**Pseudomonas aeruginosa hitB (Iron (III)-transport system permease HitB)**

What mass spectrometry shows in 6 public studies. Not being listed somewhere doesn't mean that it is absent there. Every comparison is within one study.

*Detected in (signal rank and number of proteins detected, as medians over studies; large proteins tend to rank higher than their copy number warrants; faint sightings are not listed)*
cultured cells (Pseudomonas aeruginosa with Pseudomonas phage phiKZ) — #1300 of 3300 (1 study)
cultured cells (Pseudomonas aeruginosa with Pseudomonas phage WCHPA-P1) — #2000 of 3400 (1 study)
cultured cells — #2300 of 3400 (3 studies, 1300 to 2300)

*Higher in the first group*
oxaborole-resistant mutant 5 vs wild type [Pseudomonas aeruginosa cultured in LB medium to early stationary phase]: quantified only in Mutant 5 (n=4)
oxaborole-resistant mutant 7 vs wild type [Pseudomonas aeruginosa cultured in LB medium to early stationary phase]: quantified only in Mutant 7 (n=4)
oxaborole-resistant mutant 10 vs wild type [Pseudomonas aeruginosa cultured in LB medium to early stationary phase]: quantified only in Mutant 10 (n=4)
oxaborole-resistant mutant 11 vs wild type [Pseudomonas aeruginosa cultured in LB medium to early stationary phase]: quantified only in Mutant 11 (n=4)
nutrient-replete growth vs 48 h nitrogen starvation [Pseudomonas aeruginosa UCBPP-PA14 cells in MOPS minimal medium]: 4.5× (n=4)